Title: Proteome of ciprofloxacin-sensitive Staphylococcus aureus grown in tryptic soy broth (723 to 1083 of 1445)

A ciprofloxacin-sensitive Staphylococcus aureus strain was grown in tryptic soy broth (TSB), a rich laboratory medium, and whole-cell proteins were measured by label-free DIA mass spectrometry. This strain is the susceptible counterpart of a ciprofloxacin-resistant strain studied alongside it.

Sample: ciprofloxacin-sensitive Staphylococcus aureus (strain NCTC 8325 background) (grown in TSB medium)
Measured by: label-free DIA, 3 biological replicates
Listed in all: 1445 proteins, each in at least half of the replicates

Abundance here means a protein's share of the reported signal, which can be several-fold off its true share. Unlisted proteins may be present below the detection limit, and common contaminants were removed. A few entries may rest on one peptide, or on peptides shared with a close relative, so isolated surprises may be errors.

lspA (Lipoprotein signal peptidase): 0.022%; SAOUHSC_01050 (DUF4064 domain-containing protein): 0.022%; SAOUHSC_01025 (Uncharacterized protein): 0.022%; SAOUHSC_00003 (Uncharacterized protein): 0.022%; SAOUHSC_02151 (Phenol-soluble modulin export ABC transporter permease subunit PmtD): 0.022%; SAOUHSC_01967 (ABC transporter, ATP-binding protein, putative): 0.022%; SAOUHSC_01496 ((d)CMP kinase): 0.022%; SAOUHSC_00359 (phosphoglycerate mutase (2,3-diphosphoglycerate-dependent)): 0.021%; msrB (Peptide methionine sulfoxide reductase MsrB): 0.021%; whiA (Probable cell division protein WhiA): 0.021%; SAOUHSC_01348 (Thioesterase domain-containing protein): 0.021%.
SAOUHSC_00808 (DUF5067 domain-containing protein): 0.021%; SAOUHSC_01974 (YhaN AAA domain-containing protein): 0.021%; SAOUHSC_00997 (Uncharacterized protein SAOUHSC_00997): 0.021%; SAOUHSC_00535 (Uncharacterized epimerase/dehydratase SAOUHSC_00535): 0.021%; hslV (ATP-dependent protease subunit HslV): 0.021%; SAOUHSC_01064 (Pyruvate carboxylase): 0.021%; SAOUHSC_02301 (SigmaB regulation protein RsbU, putative): 0.021%; SAOUHSC_01323 (Cof-type HAD-IIB family hydrolase): 0.021%; SAOUHSC_00873 (NIF system FeS cluster assembly NifU C-terminal domain-containing protein): 0.021%; SAOUHSC_01454 (5'-3' exonuclease): 0.021%; SAOUHSC_02599 (Hex regulon repressor, putative): 0.021%.
SAOUHSC_00648 (NupC/NupG family nucleoside CNT transporter): 0.021%; rpiA (Ribose-5-phosphate isomerase A): 0.021%; mnhA1 (Na(+)/H(+) antiporter subunit A1): 0.02%; SAOUHSC_00923 (ABC transmembrane type-1 domain-containing protein): 0.02%; mtlD (Mannitol-1-phosphate 5-dehydrogenase): 0.02%; SAOUHSC_01872 (NAD(P)/FAD-dependent oxidoreductase): 0.02%; SAOUHSC_00414 (Na+-translocating membrane potential-generating system MpsC domain-containing protein): 0.02%; SAOUHSC_02587 (CAAX prenyl protease 2/Lysostaphin resistance protein A-like domain-containing protein): 0.02%; SAOUHSC_01606 (Peptidase T, putative): 0.02%; isdI (Heme oxygenase (staphylobilin-producing) 2): 0.02%; thiI (Probable tRNA sulfurtransferase): 0.02%.
SAOUHSC_00909 (Cof-type HAD-IIB family hydrolase): 0.02%; gcvPB (Probable glycine dehydrogenase (decarboxylating) subunit 2): 0.02%; SAOUHSC_02387 (NAD(P)-binding domain-containing protein): 0.02%; nagB (Glucosamine-6-phosphate deaminase): 0.02%; SAOUHSC_00963 (lipoate--protein ligase): 0.02%; srtA (Sortase A): 0.02%; SAOUHSC_00442 (DNA-directed DNA polymerase): 0.02%; isdG (Heme oxygenase (staphylobilin-producing) 1): 0.02%; msrR (Regulatory protein MsrR): 0.02%; SAOUHSC_01700 (CP-type G domain-containing protein): 0.02%; SAOUHSC_00603 (NADP-dependent oxidoreductase domain-containing protein): 0.02%.
SAOUHSC_02731 (Cation/H+ exchanger transmembrane domain-containing protein): 0.019%; sarX (HTH-type transcriptional regulator SarX): 0.019%; SAOUHSC_01358 (AI-2E family transporter): 0.019%; SAOUHSC_02297 (S1 RNA binding domain protein): 0.019%; tagX (Putative glycosyltransferase TagX): 0.019%; SAOUHSC_01889 (Riboflavin biosynthesis protein RibD): 0.019%; glmU (Bifunctional protein GlmU): 0.019%; SAOUHSC_01618 (Farnesyl diphosphate synthase): 0.019%; SAOUHSC_00397 (site-specific DNA-methyltransferase (adenine-specific)): 0.019%; fumC (Fumarate hydratase class II): 0.019%; SAOUHSC_00732 (Probable ergothioneine transporter EgtUBC): 0.019%.
potA (Spermidine/putrescine import ATP-binding protein PotA): 0.019%; saeR (Response regulator SaeR): 0.019%; SAOUHSC_00710 (N-acetylglucosamine-6-phosphate deacetylase): 0.019%; SAOUHSC_02689 (Activator of Hsp90 ATPase homologue 1/2-like C-terminal domain-containing protein): 0.019%; cntA (Metal-staphylopine-binding protein CntA): 0.019%; SAOUHSC_01063 (Probable peptidoglycan glycosyltransferase FtsW): 0.019%; SAOUHSC_02525 (Efflux RND transporter permease subunit): 0.019%; SAOUHSC_02920 (2-dehydropantoate 2-reductase): 0.019%; SAOUHSC_00018 (Replicative DNA helicase): 0.019%; SAOUHSC_00508 (TRAM domain-containing protein): 0.019%; truB (tRNA pseudouridine synthase B): 0.019%.
lyrA (Lysostaphin resistance protein A): 0.018%; SAOUHSC_02071 (Single-strand DNA-binding protein, putative): 0.018%; SAOUHSC_01427 (Probable CtpA-like serine protease): 0.018%; SAOUHSC_00862 (DUF1027 domain-containing protein): 0.018%; SAOUHSC_01787 (Amino acid permease/ SLC12A domain-containing protein): 0.018%; SAOUHSC_02619 (ABC transporter domain-containing protein): 0.018%; murE (UDP-N-acetylmuramoyl-L-alanyl-D-glutamate--L-lysine ligase): 0.018%; SAOUHSC_02921 (Alpha-acetolactate decarboxylase): 0.018%; SAOUHSC_01802 (citrate synthase (unknown stereospecificity)): 0.018%; SAOUHSC_00942 (GTP diphosphokinase): 0.018%; SAOUHSC_02519 (N-acetyltransferase domain-containing protein): 0.018%.
SAOUHSC_00726 (Carboxyltransferase domain-containing protein): 0.018%; SAOUHSC_01614 (Dihydrolipoyl dehydrogenase): 0.018%; gcvPA (Probable glycine dehydrogenase (decarboxylating) subunit 1): 0.018%; tdcB (L-threonine dehydratase catabolic TdcB): 0.018%; SAOUHSC_02298 (RNA polymerase sigma factor): 0.018%; aldH1 (4,4'-diaponeurosporen-aldehyde dehydrogenase): 0.018%; SAOUHSC_02243 (Uncharacterized leukocidin-like protein 2): 0.018%; SAOUHSC_00716 (DoxX family protein): 0.018%; aroD (3-dehydroquinate dehydratase): 0.018%; SAOUHSC_01257 (SDR family NAD(P)-dependent oxidoreductase): 0.018%; yqeK (Bis(5'-nucleosyl)-tetraphosphatase, symmetrical): 0.018%.
SAOUHSC_02556 (Acyl-CoA dehydrogenase): 0.018%; SAOUHSC_02546 (Molybdenum transport ATP-binding protein ModC, putative): 0.018%; SAOUHSC_02134 (Nitric oxide synthase oxygenase): 0.017%; ltaS (Lipoteichoic acid synthase): 0.017%; SAOUHSC_01104 (succinate dehydrogenase): 0.017%; SAOUHSC_00531 (Peptidase M20 dimerisation domain-containing protein): 0.017%; SAOUHSC_00731 (Carnitine transport ATP-binding protein OpuCA): 0.017%; ruvA (Holliday junction branch migration complex subunit RuvA): 0.017%; SAOUHSC_01184 (16S rRNA (cytosine(967)-C(5))-methyltransferase): 0.017%; pepT (Peptidase T): 0.017%; SAOUHSC_02319 (Rod shape-determining protein RodA): 0.017%.
SAOUHSC_00864 (DUF86 domain-containing protein): 0.017%; SAOUHSC_00711 (HlyC/CorC family transporter): 0.017%; ecfA1 (Energy-coupling factor transporter ATP-binding protein EcfA1): 0.017%; rocA (1-pyrroline-5-carboxylate dehydrogenase): 0.017%; SAOUHSC_00015 (Cyclic-di-AMP phosphodiesterase): 0.017%; SAOUHSC_02962 (S-formylglutathione hydrolase): 0.017%; SAOUHSC_02241 (Uncharacterized leukocidin-like protein 1): 0.017%; SAOUHSC_01660 (GTP cyclohydrolase 1 type 2 homolog): 0.017%; SAOUHSC_00452 (Protein from nitrogen regulatory protein P-II (GLNB) family): 0.017%; SAOUHSC_01021 (ABC transporter domain-containing protein): 0.017%; menA (1,4-dihydroxy-2-naphthoate octaprenyltransferase): 0.017%.
SAOUHSC_01103 (Succinate dehydrogenase cytochrome b-558 subunit, putative): 0.017%; SAOUHSC_00727 (Carboxyltransferase domain-containing protein): 0.017%; trmB (tRNA (guanine-N(7)-)-methyltransferase): 0.017%; SAOUHSC_00617 (Uncharacterized protein): 0.017%; tarD (Glycerol-3-phosphate cytidylyltransferase): 0.017%; SAOUHSC_00647 (ABC transporter ATP-binding protein): 0.017%; SAOUHSC_01615 (DNA repair protein RecN): 0.017%; argG (Argininosuccinate synthase): 0.017%; SAOUHSC_00763 (YigZ family protein): 0.016%; SAOUHSC_01105 (succinate dehydrogenase): 0.016%; SAOUHSC_00729 (ABC transporter, ATP-binding protein): 0.016%.
xerD (Tyrosine recombinase XerD): 0.016%; SAOUHSC_01816 (Uncharacterized peptidase SAOUHSC_01816): 0.016%; ruvB (Holliday junction branch migration complex subunit RuvB): 0.016%; SAOUHSC_01661 (tRNA (Adenine-N(1))-methyltransferase): 0.016%; SAOUHSC_01992 (Phosphotransferase system, EIIC domain protein): 0.016%; mprF (Phosphatidylglycerol lysyltransferase): 0.016%; SAOUHSC_00922 (DUF3899 domain-containing protein): 0.016%; SAOUHSC_01145 (Penicillin-binding protein 1): 0.016%; SAOUHSC_00927 (Oligopeptide ABC transporter, substrate-binding protein, putative): 0.016%; SAOUHSC_01877 (Radical SAM core domain-containing protein): 0.016%; SAOUHSC_01071 (Glycerophosphoryl diester phosphodiesterase, putative): 0.016%.
SAOUHSC_02828 (VOC domain-containing protein): 0.016%; SAOUHSC_02811 (RelA/SpoT domain-containing protein): 0.016%; rnc (Ribonuclease 3): 0.016%; SAOUHSC_02636 (Transcriptional regulator, MarR family): 0.016%, seen in 2 of 3; SAOUHSC_00462 (Uncharacterized protein): 0.016%; dapB (4-hydroxy-tetrahydrodipicolinate reductase): 0.016%; SAOUHSC_02268 (Sucrose-6-phosphate hydrolase): 0.016%; SAOUHSC_01153 (Pyridoxal phosphate homeostasis protein): 0.016%; SAOUHSC_00434 (Transcriptional regulator, lysR family, putative): 0.016%; SAOUHSC_00613 (Iron compound ABC transporter, substrate-binding protein, putative): 0.016%; mutS2 (Endonuclease MutS2): 0.015%.
SAOUHSC_00039 (tRNA-dihydrouridine synthase): 0.015%; SAOUHSC_00651 (DUF2179 domain-containing protein): 0.015%; SAOUHSC_01253 (FtsK domain-containing protein): 0.015%; SAOUHSC_00989 (Aminotransferase): 0.015%; prmA (Ribosomal protein L11 methyltransferase): 0.015%; SAOUHSC_02256 (Abortive infection protein): 0.015%; dabA (Probable inorganic carbon transporter subunit DabA): 0.015%; ribBA (Riboflavin biosynthesis protein RibBA): 0.015%; sbi (Immunoglobulin-binding protein Sbi): 0.015%; SAOUHSC_02583 (Transcriptional regulator, putative): 0.015%; SAOUHSC_01673 (PhoH-like protein): 0.015%.
SAOUHSC_01812 (Uncharacterized protein): 0.015%; lacR (Lactose phosphotransferase system repressor): 0.015%; SAOUHSC_00776 (Excinuclease ABC, B subunit): 0.015%; SAOUHSC_01320 (Homoserine dehydrogenase): 0.015%; plsY (Glycerol-3-phosphate acyltransferase): 0.015%; murI (Glutamate racemase): 0.015%; purQ (Phosphoribosylformylglycinamidine synthase subunit PurQ): 0.015%; SAOUHSC_01813 (CBS domain-containing protein): 0.015%; SAOUHSC_01399 (Uncharacterized hydrolase SAOUHSC_01399): 0.015%; SAOUHSC_02364 (HTH hxlR-type domain-containing protein): 0.015%; recR (Recombination protein RecR): 0.015%.
miaB (tRNA-2-methylthio-N(6)-dimethylallyladenosine synthase): 0.015%; SAOUHSC_00579 (phosphomevalonate kinase): 0.014%; SAOUHSC_02373 (L-aspartate--L-methionine ligase): 0.014%; SAOUHSC_02629 (Quinolone resistance protein NorB): 0.014%; saeS (Histidine protein kinase SaeS): 0.014%; SAOUHSC_01759 (Cell shape-determining protein MreC): 0.014%; coaE (Dephospho-CoA kinase): 0.014%; SAOUHSC_00748 (ABC transporter domain-containing protein): 0.014%; atpC (ATP synthase epsilon chain): 0.014%; sfnaB (Staphyloferrin A synthase): 0.014%; guaC (GMP reductase): 0.014%.
dinG (3'-5' exonuclease DinG): 0.014%; SAOUHSC_00577 (mevalonate kinase): 0.014%; SAOUHSC_01836 (PTS glucose transporter subunit IIBC): 0.014%; trmD (tRNA (guanine-N(1)-)-methyltransferase): 0.014%; SAOUHSC_02420 (Major facilitator superfamily (MFS) profile domain-containing protein): 0.014%; queF (NADPH-dependent 7-cyano-7-deazaguanine reductase): 0.014%; coaBC (Coenzyme A biosynthesis bifunctional protein CoaBC): 0.014%; SAOUHSC_00333 (ABC transporter, ATP-binding protein, putative): 0.014%; dltD (Protein DltD): 0.014%; SAOUHSC_01717 (U32 family peptidase): 0.014%; SAOUHSC_01284 (Aminotransferase class I/II-fold pyridoxal phosphate-dependent enzyme): 0.014%.
tmk (Thymidylate kinase): 0.014%; SAOUHSC_00581 (FAD-containing oxidoreductase): 0.014%; rlmN (Probable dual-specificity RNA methyltransferase RlmN): 0.014%; SAOUHSC_02406 (YbbR-like domain-containing protein): 0.014%; SAOUHSC_00344 (Mechanosensitive ion channel family protein): 0.014%; SAOUHSC_00337 (Cyclase family protein): 0.014%; SAOUHSC_00606 (HD domain-containing protein): 0.014%; SAOUHSC_01096 (Cell division protein ZapA): 0.014%; SAOUHSC_00831 (Organic hydroperoxide resistance protein-like): 0.014%; mnhC1 (Na(+)/H(+) antiporter subunit C1): 0.014%; SAOUHSC_00297 (MurR/RpiR family transcriptional regulator): 0.014%.
SAOUHSC_02790 (DUF3427 domain-containing protein): 0.014%; SAOUHSC_00788 (Gluconeogenesis factor): 0.013%; pckA (Phosphoenolpyruvate carboxykinase (ATP)): 0.013%; rpmI (Large ribosomal subunit protein bL35): 0.013%; SAOUHSC_01980 (DNA-binding response regulator, putative): 0.013%; SAOUHSC_01998 (Hydroxyacid dehydrogenase): 0.013%; SAOUHSC_00774 (HD domain-containing protein): 0.013%; SAOUHSC_01882 (Serine aminopeptidase S33 domain-containing protein): 0.013%; SAOUHSC_02601 (Na+/H+ antiporter, putative): 0.013%; SAOUHSC_00875 (Type II NADH:quinone oxidoreductase): 0.013%; SAOUHSC_00242 (HTH lacI-type domain-containing protein): 0.013%.
SAOUHSC_02218 (Conserved hypothetical phage protein): 0.013%; radA (DNA repair protein RadA): 0.013%; SAOUHSC_02826 (HTH marR-type domain-containing protein): 0.013%; SAOUHSC_01652 (Penicillin-binding protein 3): 0.013%; SAOUHSC_00679 (HTH lysR-type domain-containing protein): 0.013%; SAOUHSC_01279 (Hydrolase, alpha/beta fold family domain protein): 0.013%; uvrA (UvrABC system protein A): 0.013%; SAOUHSC_00139 (Acyl-CoA dehydrogenase): 0.013%; rlmH (Ribosomal RNA large subunit methyltransferase H): 0.013%; dapA (4-hydroxy-tetrahydrodipicolinate synthase): 0.013%; sspP (Staphopain A): 0.013%.
Q2FXF4: 0.013%; purL (Phosphoribosylformylglycinamidine synthase subunit PurL): 0.013%; aroA (3-phosphoshikimate 1-carboxyvinyltransferase): 0.013%; SAOUHSC_00086 (Diacetyl reductase [(S)-acetoin forming]): 0.013%; SAOUHSC_01476 (NTP pyrophosphohydrolase MazG-like domain-containing protein): 0.013%; menD (2-succinyl-5-enolpyruvyl-6-hydroxy-3-cyclohexene-1-carboxylate synthase): 0.013%; rpoY (DNA-directed RNA polymerase subunit epsilon): 0.013%; SAOUHSC_00792 (Epimerase family protein SAOUHSC_00792): 0.013%; SAOUHSC_02426 (Membrane protein, putative): 0.013%; SAOUHSC_01752 (UPF0735 ACT domain-containing protein SAOUHSC_01752): 0.013%; SAOUHSC_00057 (Peptidase M20 dimerisation domain-containing protein): 0.013%.
SAOUHSC_00972 (Uncharacterized protein): 0.013%; rimP (Ribosome maturation factor RimP): 0.013%; SAOUHSC_02274 (ABC transporter, ATP-binding protein, putative): 0.012%; lipA (Lipoyl synthase): 0.012%; SAOUHSC_02540 (Molybdopterin synthase catalytic subunit): 0.012%; SAOUHSC_00540 (Deoxynucleoside kinase domain-containing protein): 0.012%; SAOUHSC_00979 (N-acetyltransferase domain-containing protein): 0.012%; SAOUHSC_01846 (Putative long chain fatty acid-CoA ligase VraA): 0.012%; SAOUHSC_01480 (Uncharacterized protein): 0.012%; topB (DNA topoisomerase 3): 0.012%; SAOUHSC_00330 (DUF1398 domain-containing protein): 0.012%.
SAOUHSC_00755 (Bacillithiol system redox-active protein YtxJ): 0.012%; SAOUHSC_02113 (RNA methyltransferase, TrmA family, putative): 0.012%; SAOUHSC_02232 (Phi PVL orf 33-like protein): 0.012%; SAOUHSC_01600 (HTH araC/xylS-type domain-containing protein): 0.012%; SAOUHSC_01468 (YpoC-like domain-containing protein): 0.012%; SAOUHSC_02604 (SDR family oxidoreductase): 0.012%; SAOUHSC_01988 (Putative tRNA (cytidine(34)-2'-O)-methyltransferase): 0.012%; SAOUHSC_00162 (Type I restriction enzyme endonuclease subunit): 0.012%; aldA (Putative aldehyde dehydrogenase AldA): 0.012%; mcsA (Protein-arginine kinase activator protein): 0.012%; SAOUHSC_00554 (SIS domain protein): 0.012%.
SAOUHSC_00706 (HTH deoR-type domain-containing protein): 0.012%; SAOUHSC_00305 (Glycine cleavage system protein H): 0.012%; sarV (HTH-type transcriptional regulator SarV): 0.012%; trmR (tRNA 5-hydroxyuridine methyltransferase): 0.012%; SAOUHSC_02875 (D-lactate dehydrogenase): 0.012%; SAOUHSC_00398 (Restriction modification system specificity subunit, putative): 0.012%; SAOUHSC_02584 (Inositol monophosphatase family protein): 0.012%; ybeY (Endoribonuclease YbeY): 0.012%; SAOUHSC_02961 (HTH marR-type domain-containing protein): 0.012%; SAOUHSC_02596 (Uncharacterized protein): 0.012%; SAOUHSC_02740 (Quinolone resistance protein NorB): 0.012%.
clpL (ATP-dependent Clp protease ATP-binding subunit ClpL): 0.012%; purH (Bifunctional purine biosynthesis protein PurH): 0.012%; SAOUHSC_02690 (ZinT domain-containing protein): 0.012%; sbnB (N-((2S)-2-amino-2-carboxyethyl)-L-glutamate dehydrogenase): 0.012%; pgcA (Phosphoglucomutase): 0.012%; SAOUHSC_02200 (Conserved hypothetical phage protein): 0.012%; bshC (Putative cysteine ligase BshC): 0.012%; SAOUHSC_00705 (Cys-tRNA(Pro)/Cys-tRNA(Cys) deacylase): 0.012%; mnhD1 (Na(+)/H(+) antiporter subunit D1): 0.012%; SAOUHSC_00569 (APC family permease): 0.012%; SAOUHSC_00196 (enoyl-CoA hydratase): 0.011%.
SAOUHSC_01270 (YlbF family regulator): 0.011%; SAOUHSC_02947 (assimilatory sulfite reductase (NADPH)): 0.011%; SAOUHSC_01455 (Dynamin N-terminal domain-containing protein): 0.011%; SAOUHSC_01675 (Iron transporter): 0.011%; menH (Putative 2-succinyl-6-hydroxy-2,4-cyclohexadiene-1-carboxylate synthase): 0.011%; SAOUHSC_00794 (Glycolytic operon regulator): 0.011%; fmtA (Teichoic acid D-alanine hydrolase): 0.011%; purD (Phosphoribosylamine--glycine ligase): 0.011%; mfd (Transcription-repair-coupling factor): 0.011%; tarF (Teichoic acid glycerol-phosphate transferase): 0.011%; mazF (Endoribonuclease MazF): 0.011%.
SAOUHSC_00720 (6-carboxy-5,6,7,8-tetrahydropterin synthase): 0.011%; SAOUHSC_01593 (NUDIX domain protein): 0.011%; SAOUHSC_01061 (Uncharacterized protein): 0.011%; SAOUHSC_00371 (General stress protein 17M-like domain-containing protein): 0.011%; SAOUHSC_01649 (Rhomboid family protein): 0.011%; SAOUHSC_01644 (Metallo-beta-lactamase domain-containing protein): 0.011%; tarI' (Ribitol-5-phosphate cytidylyltransferase 2): 0.011%; SAOUHSC_01324 (Uncharacterized protein): 0.011%; SAOUHSC_00924 (ABC transmembrane type-1 domain-containing protein): 0.011%; SAOUHSC_00023 (Regulatory protein YycH-like domain-containing protein): 0.011%; mnhE1 (Na(+)/H(+) antiporter subunit E1): 0.011%.
sfnaD (D-ornithine--citrate ligase): 0.011%; SAOUHSC_02759 (DUF1307 domain-containing protein): 0.011%; SAOUHSC_01245 (Ribosomal protein eL8/eL30/eS12/Gadd45 domain-containing protein): 0.011%; SAOUHSC_00439 (Trehalose operon repressor): 0.011%; SAOUHSC_00618 (Uncharacterized protein): 0.011%; SAOUHSC_00014 (DUF2232 domain-containing protein): 0.011%; SAOUHSC_02696 (Aminoacyltransferase FemA): 0.011%; SAOUHSC_00421 (cysteine synthase): 0.011%; SAOUHSC_02733 (Membrane protein, putative): 0.011%; SAOUHSC_02649 (CDP-glycerol glycerophosphotransferase family protein): 0.011%; SAOUHSC_00244 (Uncharacterized protein): 0.011%.
SAOUHSC_02665 (Pyridoxamine 5'-phosphate oxidase N-terminal domain-containing protein): 0.011%; SAOUHSC_01728 (Luciferase-like domain-containing protein): 0.011%; SAOUHSC_00926 (Oligopeptide ABC transporter, ATP-binding protein, putative): 0.011%; trhO (tRNA uridine(34) hydroxylase): 0.011%; SAOUHSC_01794 (Glyceraldehyde-3-phosphate dehydrogenase): 0.011%; SAOUHSC_01864 (Metallo-beta-lactamase domain-containing protein): 0.011%; acpS (Holo-[acyl-carrier-protein] synthase): 0.011%; SAOUHSC_00308 (lipoate--protein ligase): 0.011%; SAOUHSC_02006 (Metal-dependent hydrolase): 0.01%; SAOUHSC_02125 (His repressor): 0.01%; SAOUHSC_02923 (Amino acid permease): 0.01%.
SAOUHSC_00306 (Protein-ADP-ribose hydrolase): 0.01%; carA (Carbamoyl phosphate synthase small chain): 0.01%; rqcH (Rqc2 homolog RqcH): 0.01%; msrA1 (Peptide methionine sulfoxide reductase MsrA 1): 0.01%; SAOUHSC_00702 (PPC domain-containing protein): 0.01%; SAOUHSC_01701 (YqeG family HAD IIIA-type phosphatase): 0.01%; SAOUHSC_02460 (NADP-dependent oxidoreductase domain-containing protein): 0.01%; SAOUHSC_02529 (Glyoxalase-like domain-containing protein): 0.01%; SAOUHSC_02897 (HTH-type transcriptional regulator SAOUHSC_02897): 0.01%; SAOUHSC_03030 (Sodium, sulfate symporter, putative): 0.01%; SAOUHSC_01706 (Fido domain-containing protein): 0.01%.
aroC (Chorismate synthase): 0.01%; SAOUHSC_01098 (DNA polymerase beta): 0.01%; rnz (Ribonuclease Z): 0.01%; graR (Response regulator protein GraR): 0.01%; SAOUHSC_02280 (tRNA threonylcarbamoyladenosine biosynthesis protein TsaE): 0.01%; SAOUHSC_02396 (Cof-type HAD-IIB family hydrolase): 0.01%; SAOUHSC_02613 (MOSC domain-containing protein): 0.01%; SAOUHSC_00960 (5'-Nucleotidase C-terminal domain-containing protein): 0.01%; SAOUHSC_02323 (Cardiolipin synthase): 0.01%; graS (Sensor histidine kinase GraS): 0.01%; cgoX (Coproporphyrinogen III oxidase): 0.01%.
recG (ATP-dependent DNA helicase RecG): 0.01%; SAOUHSC_01716 (Peptidase family U32 C-terminal domain-containing protein): 0.01%; asd (Aspartate-semialdehyde dehydrogenase): 0.01%; SAOUHSC_00880 (Na+/H+ antiporter family protein): 0.01%; polC (DNA polymerase III PolC-type): 0.01%; SAOUHSC_01727 (cysteine desulfurase): 0.01%; sbcD (Nuclease SbcCD subunit D): 0.01%; SAOUHSC_01497 (asparaginase): 0.01%; SAOUHSC_02723 (Glycerate kinase, putative): 0.01%; mutS (DNA mismatch repair protein MutS): 0.0099%; SAOUHSC_00584 (LXG domain-containing protein): 0.0099%, seen in 2 of 3.
SAOUHSC_00438 (Alpha,alpha-phosphotrehalase): 0.0099%; SAOUHSC_01679 (Threonylcarbamoyladenosine tRNA methylthiotransferase MtaB): 0.0099%; SAOUHSC_00455 (PSP1 C-terminal domain-containing protein): 0.0099%; fnbA (Fibronectin-binding protein A): 0.0099%; purE (N5-carboxyaminoimidazole ribonucleotide mutase): 0.0099%; SAOUHSC_02267 (Fructokinase, putative): 0.0098%; SAOUHSC_01734 (Replication-associated recombination protein A): 0.0098%; ung (Uracil-DNA glycosylase): 0.0098%; SAOUHSC_00567 (UPF0382 membrane protein SAOUHSC_00567): 0.0097%, seen in 2 of 3.